**Schizosaccharomyces pombe SPAC26A3.11, Hydrolase C26A3.11**

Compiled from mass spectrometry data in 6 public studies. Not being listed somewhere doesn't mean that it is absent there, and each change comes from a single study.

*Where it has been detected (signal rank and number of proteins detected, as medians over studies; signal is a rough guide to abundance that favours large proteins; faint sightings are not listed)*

  cultured cells [rank 570 of 1800 (4 studies, 320 to 670)]

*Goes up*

  Schizosaccharomyces pombe whole-cell lysates | phosphate-free medium for 8 h vs before starvation | 1.4×
  Schizosaccharomyces pombe whole-cell lysates | phosphate-free medium for 12 h vs before starvation | 1.6×
  Schizosaccharomyces pombe whole-cell lysates | phosphate-free medium for 24 h vs before starvation | 1.7×
  culture medium of Schizosaccharomyces pombe cells grown in defined synthetic medium for 12 h | phosphate starvation for 12 h vs phosphate-replete medium | 3.1× (n=3)